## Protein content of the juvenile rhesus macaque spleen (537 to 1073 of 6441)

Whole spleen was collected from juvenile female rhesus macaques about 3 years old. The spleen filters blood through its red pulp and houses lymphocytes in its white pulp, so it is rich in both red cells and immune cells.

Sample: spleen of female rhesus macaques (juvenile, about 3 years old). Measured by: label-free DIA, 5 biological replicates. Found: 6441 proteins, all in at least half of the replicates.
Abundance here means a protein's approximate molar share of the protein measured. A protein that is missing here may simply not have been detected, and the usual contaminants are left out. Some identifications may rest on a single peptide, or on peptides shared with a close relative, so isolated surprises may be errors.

rank	gene or accession	name	amount (ppm)	detected in
537	ANXA7	Annexin	150	5/5
538	DLST	Dihydrolipoyllysine-residue succinyltransferase component of 2-oxoglutarate dehydrogenase complex, mitochondrial	150	5/5
539	F6W4Z5		150	5/5
540	SNRPD3	Small nuclear ribonucleoprotein Sm D3	150	5/5
541	A0A1D5QX99		150	5/5
542	GJA8	Gap junction protein	150	5/5
543	A0A1D5QFW7		150	5/5
544	ITGB2	Integrin beta	150	5/5
545	CCT5	T-complex protein 1 subunit epsilon	150	5/5
546	HEXB	Beta-hexosaminidase	150	5/5
547	F6SAK8		150	5/5
548	HMGA1	High mobility group protein HMG-I/HMG-Y	140	5/5
549	GLO1	Lactoylglutathione lyase	140	5/5
550	ANXA4	Annexin	140	5/5
551	PSMB4	Proteasome subunit beta	140	5/5
552	SSB	La ribonucleoprotein	140	5/5
553	SNRPB	Small nuclear ribonucleoprotein-associated protein	140	5/5
554	DDOST	Dolichyl-diphosphooligosaccharide--protein glycosyltransferase 48 kDa subunit	140	5/5
555	MT1X	Metallothionein	140	5/5
556	CBR1	Carbonyl reductase (NADPH)	140	5/5
557	F1D890	Anti-quaternary epitope monoclonal antibody light chain	140	5/5
558	CYRIB	CYFIP related Rac1 interactor B	140	5/5
559	HNRNPH3	Heterogeneous nuclear ribonucleoprotein H3 isoform a	140	5/5
560	ARHGEF1	Rho guanine nucleotide exchange factor 1	140	5/5
561	EHD1	EH domain-containing protein 1	140	5/5
562	C14H11orf91	CD59 glycoprotein	140	5/5
563	PDLIM1	PDZ and LIM domain 1	140	5/5
564	A0A1D5RAJ7		140	5/5
565	SUCLG2	Succinate--CoA ligase [GDP-forming] subunit beta, mitochondrial	140	5/5
566	RPL38	Large ribosomal subunit protein eL38	140	5/5
567	NAGK	N-acetyl-D-glucosamine kinase	140	5/5
568	BGN	Biglycan	140	5/5
569	PCYT1A	choline-phosphate cytidylyltransferase	140	5/5
570	PTRF	Polymerase I and transcript release factor	140	5/5
571	PSMA5	Proteasome subunit alpha type	140	5/5
572	SDHA	Succinate dehydrogenase [ubiquinone] flavoprotein subunit, mitochondrial	140	5/5
573	LTA4H	Leukotriene A(4) hydrolase	140	5/5
574	AK2	Adenylate kinase 2, mitochondrial	140	5/5
575	UBE2D3	E2 ubiquitin-conjugating enzyme	130	5/5
576	COPA	Coatomer subunit alpha	130	5/5
577	DYNC1H1	Cytoplasmic dynein 1 heavy chain 1	130	5/5
578	CEP290	Centrosomal protein of 290 kDa	130	5/5
579	B6CJX9		130	5/5
580	F6VSH3		130	5/5
581	NECAP1	Adaptin ear-binding coat-associated protein 1	130	5/5
582	LOC705178	Cytochrome b-c1 complex subunit Rieske, mitochondrial	130	5/5
583	PSMB2	Proteasome subunit beta	130	5/5
584	GATM	Glycine amidinotransferase	130	5/5
585	SWAP70	Switch-associated protein 70	130	5/5
586	IMPA1	Inositol-1-monophosphatase	130	5/5
587	GSTO1	Glutathione S-transferase omega	130	5/5
588	NOP58	Nucleolar protein 58	130	5/5
589	NDUFA4	Cytochrome c oxidase subunit NDUFA4	130	5/5
590	F7ESV5		130	5/5
591	A0A1D5QT60		130	5/5
592	EPHX1	Epoxide hydrolase	130	5/5
593	A0A1D5Q213		130	5/5
594	RAB5C	small monomeric GTPase	130	5/5
595	MYLK2	Myosin light chain kinase 2, skeletal/cardiac muscle	130	5/5
596	APOA2	Apolipoprotein A-II	130	5/5
597	COX6C	Cytochrome c oxidase subunit 6C	130	5/5
598	DECR1	2,4-dienoyl-CoA reductase [(3E)-enoyl-CoA-producing], mitochondrial	130	5/5
599	KHDRBS1	KH domain-containing, RNA-binding, signal transduction-associated protein 1	130	5/5
600	CAND1	Cullin associated and neddylation dissociated 1	130	5/5
601	MATR3	Matrin-3	130	5/5
602	EGK_12206	LIM zinc-binding domain-containing protein	130	5/5
603	PML	Protein PML	130	5/5
604	PPP1CA	Serine/threonine-protein phosphatase	130	5/5
605	A0A1D5RD58		130	5/5
606	IL16	Pro-interleukin-16	130	5/5
607	ATP5PD	ATP synthase peripheral stalk subunit d, mitochondrial	130	5/5
608	LOC115945174	Histone H3	130	5/5
609	GPX1	Glutathione peroxidase	130	5/5
610	PA2G4	Proliferation-associated protein 2G4	130	5/5
611	SSBP1	Single-stranded DNA-binding protein, mitochondrial	130	5/5
612	A0A1D5Q490		130	5/5
613	FUCA1	Tissue alpha-L-fucosidase	130	5/5
614	UQCRQ	Cytochrome b-c1 complex subunit 8	130	5/5
615	F6PTJ8		130	5/5
616	AKR1A1	Aldo-keto reductase family 1 member A1	130	5/5
617	A0A1D5QDE4		130	5/5
618	F7FGC5		130	5/5
619	LOC115945177	Histone H3	120	5/5
620	A0A1D5QBY3		120	5/5
621	H1FX	Histone H1x	120	5/5
622	A0A1D5QL29		120	5/5
623	SLC25A24	Mitochondrial adenyl nucleotide antiporter SLC25A24	120	5/5
624	SPTBN1	Spectrin beta chain	120	5/5
625	GTF3C4	Ral transcription factor IIIC subunit 4	120	5/5
626	KPNB1	Importin subunit beta-1	120	5/5
627	LAMTOR5	Ragulator complex protein LAMTOR5	120	5/5
628	PSMA7	Proteasome subunit alpha type	120	5/5
629	GIMAP5	GTPase, IMAP family member 5	120	5/5
630	EIF4A3	Eukaryotic initiation factor 4A-III	120	5/5
631	CD53	Tetraspanin	120	5/5
632	H9FUK7		120	5/5
633	GOT2	Aspartate aminotransferase	120	5/5
634	EGK_10759	Vasodilator-stimulated phosphoprotein	120	5/5
635	EGK_05014	Low molecular weight phosphotyrosine protein phosphatase	120	5/5
636	SELENOH	Selenoprotein H	120	5/5
637	EPB41L2	Band 4.1-like protein 2 isoform a	120	5/5
638	BCAP31	B-cell receptor-associated protein	120	5/5
639	CORO7	Coronin	120	5/5
640	SNX1	Sorting nexin-1	120	5/5
641	A0A1D5RAS1		120	5/5
642	SLC25A4	ADP/ATP translocase	120	5/5
643	RTN4	Reticulon	120	5/5
644	LOC100430319	Alpha-2-macroglobulin	120	5/5
645	ARL6IP5	PRA1 family protein	120	5/5
646	PPA1	Inorganic pyrophosphatase	120	5/5
647	F7B4B7		120	5/5
648	MYO1C	Unconventional myosin-Ic	120	5/5
649	PDLIM5	PDZ and LIM domain 5	120	5/5
650	CRIP2	Cysteine-rich protein 2	120	5/5
651	PGLS	6-phosphogluconolactonase	120	5/5
652	COX6B1	Cytochrome c oxidase subunit 6B1	120	5/5
653	NACA	Nascent polypeptide associated complex subunit alpha	120	5/5
654	CD47	Leukocyte surface antigen CD47	120	5/5
655	CDC37	Hsp90 co-chaperone Cdc37	120	5/5
656	LMAN2	Lectin, mannose binding 2	120	5/5
657	EGK_21301	Protein-L-isoaspartate O-methyltransferase	120	5/5
658	ADA	Adenosine deaminase	120	5/5
659	ADK	Adenosine kinase	110	5/5
660	PI4KA	Phosphatidylinositol 4-kinase alpha	110	5/5
661	PRKCSH	Glucosidase 2 subunit beta	110	5/5
662	A0A1D5QJQ3		110	5/5
663	F7GX08		110	5/5
664	NUTF2	Nuclear transport factor 2	110	5/5
665	RNASE6	Ribonuclease K6	110	5/5
666	F7DV12		110	5/5
667	PRCP	Lysosomal Pro-X carboxypeptidase	110	5/5
668	CD44	CD44 antigen	110	5/5
669	LOC719242	Large ribosomal subunit protein eL20	110	5/5
670	PSMB10	Proteasome subunit beta	110	5/5
671	RNF130	Ring finger protein 130	110	5/5
672	HNRNPA0	Heterogeneous nuclear ribonucleoprotein A0	110	5/5
673	DDB1	DNA damage-binding protein 1	110	5/5
674	FANCI	FA complementation group I	110	5/5
675	A0A1D5RJI4		110	5/5
676	A0A1D5QCV8		110	5/5
677	ARPC5L	Actin-related protein 2/3 complex subunit 5	110	5/5
678	F6W0F3	Large ribosomal subunit protein eL34	110	5/5
679	F6T0E0		110	5/5
680	MYLK	Myosin light chain kinase, smooth muscle	110	5/5
681	TRMT2A	tRNA (uracil-5-)-methyltransferase homolog A	110	5/5
682	SPTAN1	Spectrin alpha chain, non-erythrocytic 1	110	5/5
683	ATP2A2	Calcium-transporting ATPase	110	5/5
684	A0A1D5Q0P6		110	5/5
685	F7EVM9		110	5/5
686	RPL32	Ribosomal protein L32	110	5/5
687	EGK_13111	Adenine phosphoribosyltransferase	110	5/5
688	A0A1D5Q0B2		110	5/5
689	DNM2	Dynamin-2	110	5/5
690	U2AF2	Splicing factor U2AF subunit	110	5/5
691	SRP9	Signal recognition particle 9 kDa protein	110	5/5
692	DDX1	ATP-dependent RNA helicase	110	5/5
693	EGK_12054	Coatomer subunit beta'	110	5/5
694	DBI	Acyl-CoA-binding protein	110	5/5
695	TNS1	Tensin 1	110	5/5
696	HBQ1	Hemoglobin subunit theta 1	110	5/5
697	H9EV60		110	5/5
698	LOC711318	40S ribosomal protein S12	110	5/5
699	F7BU07		110	5/5
700	EGK_07498	Endoplasmic reticulum resident protein 44	110	5/5
701	F6QN28		110	5/5
702	PYGB	Alpha-1,4 glucan phosphorylase	110	5/5
703	CSTB	Cystatin-B	110	5/5
704	ATP5I	ATP synthase F(0) complex subunit e, mitochondrial	110	5/5
705	HINT1	Histidine triad nucleotide-binding protein 1	110	5/5
706	F6Y7M3		110	5/5
707	LSM7	U6 snRNA-associated Sm-like protein LSm7	110	5/5
708	RCC2	Protein RCC2	110	5/5
709	PTPA	Serine/threonine-protein phosphatase 2A activator	110	5/5
710	TPM2	Tropomyosin 2	100	5/5
711	TRMT11	tRNA (guanine(10)-N(2))-methyltransferase TRMT11	100	5/5
712	S100A9	Protein S100	100	5/5
713	COMT	Catechol O-methyltransferase	100	5/5
714	S100A8	Protein S100	100	5/5
715	A0A1D5QIE6		100	5/5
716	PSMA3	Proteasome subunit alpha type	100	5/5
717	EGK_03116	NADH-cytochrome b5 reductase	100	5/5
718	A0A1D5RKT6		100	5/5
719	EGK_10871	U1 small nuclear ribonucleoprotein 70 kDa	100	5/5
720	SH3BP1	SH3 domain binding protein 1	100	5/5
721	A0A1D5QS02		100	5/5
722	WARS	Tryptophan--tRNA ligase, cytoplasmic	100	5/5
723	DYNLL2	Dynein light chain	100	5/5
724	A0A1D5Q6B6	Large ribosomal subunit protein eL24	100	5/5
725	AP2A1	AP-2 complex subunit alpha	100	5/5
726	RCC1	Regulator of chromosome condensation	100	5/5
727	CNN1	Calponin	100	5/5
728	EGK_07387	Tenascin	100	5/5
729	F1D884	Anti-quaternary epitope monoclonal antibody heavy chain	100	5/5
730	A0A1D5QQW6		100	5/5
731	ACAT1	Acetyl-CoA acetyltransferase, mitochondrial	100	5/5
732	KCTD12	BTB/POZ domain-containing protein KCTD12	100	5/5
733	ESYT1	Extended synaptotagmin-1	100	5/5
734	DAZAP1	Cold-inducible RNA-binding protein	99	5/5
735	COL18A1	Collagen type XVIII alpha 1 chain	99	5/5
736	SF3B3	Splicing factor 3B subunit 3	99	5/5
737	FYN	Tyrosine-protein kinase	99	5/5
738	RAB37	small monomeric GTPase	99	5/5
739	PDLIM7	PDZ and LIM domain protein 7	99	5/5
740	GNPDA1	Glucosamine-6-phosphate isomerase	98	5/5
741	EGK_00474	RRM domain-containing protein	98	5/5
742	PSMC4	26S proteasome regulatory subunit 6B	98	5/5
743	ATP6V1B2	Vacuolar proton pump subunit B	98	5/5
744	F6R3N5		98	5/5
745	CFAP99	Cilia and flagella associated protein 99	98	5/5
746	BIN2	Bridging integrator 2	97	5/5
747	MRPS30	Mitochondrial ribosomal protein S30	97	5/5
748	SLC25A6	ADP/ATP translocase	97	5/5
749	DHX15	ATP-dependent RNA helicase DHX15	97	5/5
750	A0A1D5Q6M3		97	5/5
751	NDUFB6	NADH dehydrogenase [ubiquinone] 1 beta subcomplex subunit 6	97	5/5
752	EGK_02871	Small ribosomal subunit protein eS10	97	5/5
753	ATP5E	ATP synthase F1 subunit epsilon	97	5/5
754	A0A059TER6	Microtubule-associated protein	97	5/5
755	A0A1D5QVR9		97	5/5
756	SF3B1	Splicing factor 3B subunit 1	97	5/5
757	CASP1	Caspase-1 isoform alpha	97	5/5
758	A0A1D5Q2R6	Purine rich element binding protein A	97	5/5
759	EDF1	Endothelial differentiation-related factor 1	97	5/5
760	FLNC	Filamin C	96	5/5
761	F6RVK6		96	5/5
762	MPST	Sulfurtransferase	96	5/5
763	RRAS	RAS related	95	5/5
764	SEPTIN9	Septin 9	95	5/5
765	A0A1D5QBS2		95	5/5
766	EGK_01708	Complement receptor type 2	95	5/5
767	UQCRC2	Ubiquinol-cytochrome c reductase core protein II	95	5/5
768	OTUB1	Ubiquitin thioesterase OTUB1	95	5/5
769	A0A1D5QGW4		95	5/5
770	F7GWY2		95	5/5
771	A0A1D5QDB6		94	5/5
772	CAPN2	Calpain-2 catalytic subunit	94	5/5
773	UGP2	UTP--glucose-1-phosphate uridylyltransferase	94	5/5
774	FERMT2	Fermitin family homolog 2 isoform 2	94	5/5
775	ESD	S-formylglutathione hydrolase	94	5/5
776	A0A1D5Q8V1		93	5/5
777	HBA	Hemoglobin subunit alpha	93	5/5
778	DYRK4	Dual specificity tyrosine-phosphorylation-regulated kinase 4	93	5/5
779	A0A1D5QPG0		93	5/5
780	SIGLEC1	Sialoadhesin	92	5/5
781	FAU	FAU ubiquitin like and ribosomal protein S30 fusion	92	5/5
782	EGK_11809	Histidine-rich glycoprotein	92	5/5
783	CARHSP1	Calcium-regulated heat-stable protein 1	92	5/5
784	DLAT	Dihydrolipoamide acetyltransferase component of pyruvate dehydrogenase complex	92	5/5
785	A0A1D5QMZ9		92	5/5
786	EGK_18628	Ig-like domain-containing protein	92	5/5
787	C10orf116	Adipose specific 2	92	5/5
788	WAS	Actin nucleation-promoting factor WAS	91	5/5
789	SYNJ2BP	Synaptojanin-2-binding protein	91	5/5
790	NDUFS1	NADH-ubiquinone oxidoreductase 75 kDa subunit, mitochondrial	91	5/5
791	CDK1	Cyclin dependent kinase 1	91	5/5
792	CACYBP	Calcyclin-binding protein	91	5/5
793	EFHD1	EF-hand domain family member D1	91	5/5
794	TROVE2	RNA-binding protein RO60	90	5/5
795	PIP4K2A	Phosphatidylinositol 5-phosphate 4-kinase type-2 alpha	90	5/5
796	EGK_11465	Large ribosomal subunit protein uL29	90	5/5
797	A0A1D5R8D1		90	5/5
798	EGK_14800	High mobility group protein HMG-I/HMG-Y	90	5/5
799	A0A1D5QEU0		89	5/5
800	DIAPH1	Protein diaphanous homolog 1	89	5/5
801	EGK_11172	Ig-like domain-containing protein	89	5/5
802	MGST2	Microsomal glutathione S-transferase 2	89	5/5
803	DPP3	Dipeptidyl peptidase 3	89	5/5
804	LANCL1	Glutathione S-transferase LANCL1	89	5/5
805	OSTF1	Osteoclast-stimulating factor 1	89	5/5
806	RPL27	60S ribosomal protein L27	89	5/5
807	IMMT	MICOS complex subunit MIC60	89	5/5
808	A0A1D5R3V0		89	5/5
809	DCTN2	Dynactin subunit 2	88	5/5
810	A0A1D5QNC7		88	5/5
811	A0A1D5QFN7		88	5/5
812	F7GMK4	Ig-like domain-containing protein	88	5/5
813	A0A1D5Q750		87	5/5
814	A0A1D5Q473		87	5/5
815	NAAA	N-acylethanolamine-hydrolyzing acid amidase	87	5/5
816	EGK_21465	Large ribosomal subunit protein eL33	87	5/5
817	A0A1D5QUZ8		86	5/5
818	LYPLA1	Acyl-protein thioesterase 1	86	5/5
819	STX7	Syntaxin-7	86	5/5
820	CD38	ADP-ribosyl cyclase/cyclic ADP-ribose hydrolase 1	86	5/5
821	A0A1D5Q901		86	5/5
822	SYNGR2	Synaptogyrin	86	5/5
823	TOMM20	Mitochondrial import receptor subunit TOM20 homolog	86	5/5
824	LUC7L2	RNA-binding protein Luc7-like	85	5/5
825	APMAP	Adipocyte plasma membrane-associated protein	85	5/5
826	LIPA	Lipase	85	5/5
827	EGK_03077	E3 ubiquitin-protein ligase RBX1	85	5/5
828	ALYREF	Aly/REF export factor	85	5/5
829	LOC693357	Collagen alpha-4(VI) chain-like	85	5/5
830	SDHB	Succinate dehydrogenase [ubiquinone] iron-sulfur subunit, mitochondrial	84	5/5
831	RPN2	Dolichyl-diphosphooligosaccharide--protein glycosyltransferase subunit 2	84	5/5
832	A0A1D5Q4R2		84	5/5
833	A0A1D5QGP4		84	5/5
834	ILK	Scaffold protein ILK	84	5/5
835	AIF1L	Allograft inflammatory factor 1 like	84	5/5
836	APOA1BP	NAD(P)H-hydrate epimerase	84	5/5
837	EGK_17680	Secretory carrier-associated membrane protein	84	5/5
838	AP1B1	AP complex subunit beta	83	5/5
839	A0A1D5RIA2		83	5/5
840	OGDH	2-oxoglutarate dehydrogenase complex component E1	83	5/5
841	TXNDC17	Thioredoxin domain-containing protein 17	83	5/5
842	PFKL	ATP-dependent 6-phosphofructokinase	83	5/5
843	RHOG	Rho-related GTP-binding protein RhoG	82	5/5
844	CP	Ceruloplasmin	82	5/5
845	ALDH6A1	Methylmalonate-semialdehyde/malonate-semialdehyde dehydrogenase [acylating], mitochondrial	82	5/5
846	MAN2B1	Alpha-mannosidase	82	5/5
847	EGK_21185	NAD(P) transhydrogenase, mitochondrial	81	5/5
848	A0A1D5QWM5		81	5/5
849	EGK_06282	Nucleoporin Nup160	81	5/5
850	EGK_15656	Large ribosomal subunit protein uL6	80	5/5
851	PGM1	Phosphoglucomutase 1	80	5/5
852	EGK_00996	RRM domain-containing protein	80	5/5
853	EGK_03076	Xaa-Pro aminopeptidase 3	80	5/5
854	ATP1A1	Sodium/potassium-transporting ATPase subunit alpha	80	5/5
855	USP5	Ubiquitin carboxyl-terminal hydrolase	80	5/5
856	F7GJF0		80	5/5
857	UBE2D2	E2 ubiquitin-conjugating enzyme	80	5/5
858	EPRS1	Glutamyl-prolyl-tRNA synthetase 1	80	5/5
859	EGK_20887	Lysosome-associated membrane glycoprotein 2	79	5/5
860	A0A1D5QBB9		79	5/5
861	SAR1B	small monomeric GTPase	79	5/5
862	F7HPF0		79	5/5
863	HDGF	Heparin binding growth factor	79	5/5
864	VPS35	Vacuolar protein sorting-associated protein 35	79	5/5
865	CEPT1	Choline/ethanolaminephosphotransferase 1	78	5/5
866	ATP6V1A	V-type proton ATPase catalytic subunit A	78	5/5
867	GALK1	Galactokinase	78	5/5
868	F7HHF9	26S proteasome regulatory subunit 4	78	5/5
869	RAB13	Ras-related protein Rab-13	78	5/5
870	VARS1	Valine--tRNA ligase	78	5/5
871	THYN1	Thymocyte nuclear protein 1	78	5/5
872	HEXA	Beta-hexosaminidase	78	5/5
873	A0A1D5QB83		78	5/5
874	API5	Apoptosis inhibitor 5	77	5/5
875	LOC114669765	Sulfotransferase	77	5/5
876	PRPS2	Ribose-phosphate pyrophosphokinase 2	77	5/5
877	APBB1IP	Amyloid beta A4 precursor protein-binding family B member 1-interacting protein	76	5/5
878	F6TZC2		76	5/5
879	FKBP5	peptidylprolyl isomerase	76	5/5
880	PROSC	Pyridoxal phosphate homeostasis protein	76	5/5
881	A0A1D5R9A4		76	5/5
882	SSRP1	FACT complex subunit SSRP1	76	5/5
883	MTHFD1	C-1-tetrahydrofolate synthase, cytoplasmic	76	5/5
884	AP2M1	AP-2 complex subunit mu	76	5/5
885	A0A1D5Q0P9		76	5/5
886	EGK_04326	GOLD domain-containing protein	76	5/5
887	NHERF1	Na(+)/H(+) exchange regulatory cofactor NHE-RF1	76	5/5
888	NOP56	Nucleolar protein 56	75	5/5
889	SYPL1	Synaptophysin like 1	75	5/5
890	KRAS	small monomeric GTPase	75	5/5
891	NAPA	Alpha-soluble NSF attachment protein	75	5/5
892	A0A1D5QST3		75	5/5
893	SERPINB1	Leukocyte elastase inhibitor	75	5/5
894	PGRMC2	Membrane-associated progesterone receptor component 2	74	5/5
895	RBM39	RNA binding motif protein 39	74	5/5
896	AKR1C1	Aldo-keto reductase family 1 member C1	74	5/5
897	STMN2	Stathmin	74	5/5
898	ACLY	ATP-citrate synthase	74	5/5
899	EIF6	Eukaryotic translation initiation factor 6	74	5/5
900	EGK_13264	Carbonyl reductase (NADPH)	74	5/5
901	FKBP2	peptidylprolyl isomerase	74	5/5
902	KARS	Lysine--tRNA ligase	74	5/5
903	EGK_01468	Myeloid cell nuclear differentiation antigen	73	5/5
904	A0A1D5QXN2		73	5/5
905	A0A1D5QE69		73	5/5
906	SSR1	Translocon-associated protein subunit alpha	73	5/5
907	A0A1D5Q5W8		73	4/5
908	LRPPRC	Leucine-rich PPR motif-containing protein, mitochondrial	73	5/5
909	EGK_06285	Mitochondrial carrier homolog 2	72	5/5
910	NAGA	Alpha-galactosidase	72	5/5
911	A0A1D5R393		72	5/5
912	F7BA07		72	5/5
913	F7FXA5		72	5/5
914	SNX2	Sorting nexin-2	72	5/5
915	DDAH2	DDAH family member 2, ADMA-independent	72	5/5
916	MIB1	E3 ubiquitin-protein ligase MIB1	72	4/5
917	ACTR1A	Actin related protein 1A	72	5/5
918	PDGFRB	Platelet-derived growth factor receptor beta	72	5/5
919	F6XY31		71	5/5
920	EGK_18323	Enhancer of rudimentary homolog	71	5/5
921	F7G702		71	5/5
922	LSM3	U6 snRNA-associated Sm-like protein LSm3	71	5/5
923	LOC705696	Eukaryotic translation initiation factor 3 subunit C	71	5/5
924	GM2A	Ganglioside GM2 activator	71	5/5
925	UBA2	SUMO-activating enzyme subunit 2	71	5/5
926	A0A1D5RA11		71	5/5
927	EGK_01892	Torsin-1A-interacting protein 1	71	5/5
928	EGK_02007	UPAR/Ly6 domain-containing protein	70	5/5
929	H9H2Z1		70	5/5
930	PRKAR1A	cAMP-dependent protein kinase type I-alpha regulatory subunit	70	5/5
931	ARF5	ADP-ribosylation factor	70	5/5
932	EGK_08760	Amine oxidase	70	5/5
933	MTR	Methionine synthase	70	5/5
934	RBBP4	RB binding protein 4, chromatin remodeling factor	70	5/5
935	RNASE3	Eosinophil cationic protein	70	5/5
936	PLG	Plasminogen	70	5/5
937	THY1	Thy-1 membrane glycoprotein	69	5/5
938	A0A1D5QIR6		69	5/5
939	TMOD3	Tropomodulin-3	69	5/5
940	GDI1	Rab GDP dissociation inhibitor	69	5/5
941	ACO1	Cytoplasmic aconitate hydratase	69	5/5
942	GNG12	Guanine nucleotide-binding protein subunit gamma	69	5/5
943	YKT6	Synaptobrevin homolog YKT6	69	5/5
944	GPX4	Glutathione peroxidase	69	5/5
945	A0A1D5R4E3		69	5/5
946	RTRAF	RNA transcription, translation and transport factor protein	69	5/5
947	PSMD2	26S proteasome non-ATPase regulatory subunit 2	69	5/5
948	ANXA3	Annexin	69	5/5
949	HSPA4	Heat shock 70 kDa protein 4	68	5/5
950	APOE	Apolipoprotein E	68	5/5
951	EGK_12517	Serine/threonine-protein phosphatase CPPED1	68	5/5
952	CD14	Monocyte differentiation antigen CD14	68	5/5
953	NDUFV1	NADH dehydrogenase [ubiquinone] flavoprotein 1, mitochondrial	68	5/5
954	NDUFA9	NADH dehydrogenase [ubiquinone] 1 alpha subcomplex subunit 9, mitochondrial	68	5/5
955	EGK_17792	SCAN box domain-containing protein	68	5/5
956	WASF2	Wiskott-Aldrich syndrome protein family member	68	5/5
957	F6XIK6		68	5/5
958	EGK_18954	Transcription elongation factor	68	5/5
959	PYGL	Alpha-1,4 glucan phosphorylase	68	5/5
960	ARHGAP45	Rho GTPase-activating protein 45	68	5/5
961	ARHGAP17	Rho GTPase-activating protein 17	68	5/5
962	NQO1	NAD(P)H dehydrogenase [quinone] 1	67	5/5
963	LSM6	U6 snRNA-associated Sm-like protein LSm6	67	5/5
964	VAT1	Synaptic vesicle membrane protein VAT-1 homolog	67	5/5
965	AP2B1	AP complex subunit beta	67	5/5
966	A0A1D5QEI2		67	5/5
967	SORBS3	Vinexin	67	5/5
968	EGK_04990	Protein phosphatase 1 regulatory subunit 7	67	5/5
969	SERPINH1	Serpin H1	67	5/5
970	TMEM43	Transmembrane protein 43	67	5/5
971	F7EW39		67	5/5
972	F6SHW5		67	5/5
973	PAK1	non-specific serine/threonine protein kinase	67	5/5
974	PSIP1	PC4 and SFRS1-interacting protein	66	5/5
975	FBLN5	Fibulin-5	66	5/5
976	RBM8A	RNA-binding protein 8A	66	5/5
977	PNP	Purine nucleoside phosphorylase	66	5/5
978	SEPTIN11	Septin	66	5/5
979	CYB5A	Cytochrome b5	66	5/5
980	GPD1L	Glycerol-3-phosphate dehydrogenase [NAD(+)]	66	5/5
981	TWF2	Twinfilin actin binding protein 2	66	5/5
982	ACADVL	Very long-chain specific acyl-CoA dehydrogenase, mitochondrial	66	5/5
983	APEH	Acylamino-acid-releasing enzyme	65	5/5
984	CAB39	Calcium-binding protein 39	65	5/5
985	A0A1D5RGD0		65	5/5
986	MAT2A	S-adenosylmethionine synthase	65	5/5
987	RRS1	Ribosome biogenesis regulatory protein	65	5/5
988	A0A1D5RGV4		65	5/5
989	CARD16	Caspase recruitment domain-containing protein 16 isoform 2	65	5/5
990	A0A1D5Q066		65	5/5
991	EIF3A	Eukaryotic translation initiation factor 3 subunit A	65	5/5
992	CYBA	Cytochrome b-245 light chain	64	5/5
993	A0A1D5Q9J1		64	5/5
994	ATIC	Bifunctional purine biosynthesis protein ATIC	64	5/5
995	A0A1D5QBF8		64	5/5
996	TXNDC5	Thioredoxin domain-containing protein 5	64	5/5
997	U2AF1	U2 small nuclear RNA auxiliary factor 1	64	5/5
998	HDAC1	Histone deacetylase 1	64	5/5
999	STK10	non-specific serine/threonine protein kinase	64	5/5
1000	EFHD2	EF-hand domain family member D2	64	5/5
1001	AIF1	Allograft inflammatory factor 1	64	5/5
1002	EGK_02864	Ig-like domain-containing protein	64	5/5
1003	PECAM1	Platelet endothelial cell adhesion molecule	64	5/5
1004	SF3B6	Splicing factor 3B subunit 6	64	5/5
1005	DCXR	L-xylulose reductase	64	5/5
1006	AP1M1	AP-1 complex subunit mu-1	64	5/5
1007	F6RSH7		64	5/5
1008	PSMC2	26S proteasome regulatory subunit 7	64	5/5
1009	LOC106992427	RNA-binding protein 14	64	5/5
1010	LGALS3BP	Galectin-3-binding protein	63	5/5
1011	RAB2A	small monomeric GTPase	63	5/5
1012	AIP	peptidylprolyl isomerase	63	5/5
1013	GBP6	Guanylate binding protein family member 6	63	5/5
1014	GMPR2	GMP reductase	63	5/5
1015	SNX5	Sorting nexin	63	5/5
1016	FNBP1	Formin binding protein 1	63	5/5
1017	CPNE3	Copine-3	63	5/5
1018	F6WHL1		63	5/5
1019	SKP1	S-phase kinase-associated protein 1	63	5/5
1020	A0A1D5R4N2		62	5/5
1021	THRAP3	Thyroid hormone receptor associated protein 3	62	5/5
1022	A0A1D5RDY2		62	5/5
1023	VAPA	Vesicle-associated membrane protein-associated protein A	62	5/5
1024	EGK_14765	Antigen peptide transporter 1	62	5/5
1025	EGK_12687	Integrin alpha-L	62	5/5
1026	SART3	Spliceosome associated factor 3, U4/U6 recycling protein	62	5/5
1027	GSTK1	Glutathione S-transferase kappa	62	5/5
1028	PSMD11	26S proteasome non-ATPase regulatory subunit 11	62	5/5
1029	EMILIN1	EMILIN-1	62	5/5
1030	A0A1D5QG28		62	5/5
1031	SRSF6	Serine and arginine rich splicing factor 6	62	5/5
1032	A0A1D5QBY4		61	5/5
1033	MAPK14	Mitogen-activated protein kinase 14	61	5/5
1034	SERPINB8	Serpin B8 isoform a	61	5/5
1035	F6T5K3		61	5/5
1036	A0A1D5QKA9		61	5/5
1037	PSMB8	Proteasome subunit beta	61	5/5
1038	EGK_06974	Hypoxia up-regulated protein 1	61	5/5
1039	EGK_03316	Scavenger receptor cysteine-rich type 1 protein M130	61	5/5
1040	TMT1A	Thiol methyltransferase 1A	61	5/5
1041	LRRC59	Leucine-rich repeat-containing protein 59	61	5/5
1042	S100A10	Protein S100-A10	61	5/5
1043	OGDHL	2-oxoglutarate dehydrogenase-like, mitochondrial	61	5/5
1044	G7NA81		61	5/5
1045	BAX	Apoptosis regulator BAX	60	5/5
1046	RHOA	Ras homolog family member A	60	5/5
1047	ANK1	Ankyrin-1	60	5/5
1048	A0A1D5QQM1		60	5/5
1049	SQOR	Sulfide:quinone oxidoreductase, mitochondrial	60	5/5
1050	VPS4A	Beta-2-syntrophin	60	5/5
1051	ME2	Malic enzyme	60	5/5
1052	ISYNA1	Inositol-3-phosphate synthase 1	60	5/5
1053	EGK_14564	Histone H2B	60	5/5
1054	HCFC1	Host cell factor 1	60	5/5
1055	A0A1D5RL54		60	5/5
1056	ERICH3	Quinone oxidoreductase	60	5/5
1057	EGK_14678	Phostensin	60	5/5
1058	CTSS	Cathepsin K	59	5/5
1059	NKX2-5	Homeobox protein Nkx-2.5	59	5/5
1060	CDV3	Protein CDV3 homolog isoform b	59	5/5
1061	EGK_17166	Clathrin light chain	59	5/5
1062	IL18	Interleukin-18	59	5/5
1063	GAR1	H/ACA ribonucleoprotein complex subunit	59	5/5
1064	ARL8A	ADP-ribosylation factor-like protein 8A	59	5/5
1065	F6QL03		59	5/5
1066	F7C7H6		59	5/5
1067	A0A1D5RDD4		59	5/5
1068	CMAS	N-acylneuraminate cytidylyltransferase	59	5/5
1069	SPR	Sepiapterin reductase	59	5/5
1070	TRIM28	Transcription intermediary factor 1-beta	59	5/5
1071	C4B	Complement C4-B preproprotein	59	5/5
1072	PREP	Prolyl endopeptidase	59	5/5
1073	RBBP9	Serine hydrolase RBBP9	58	5/5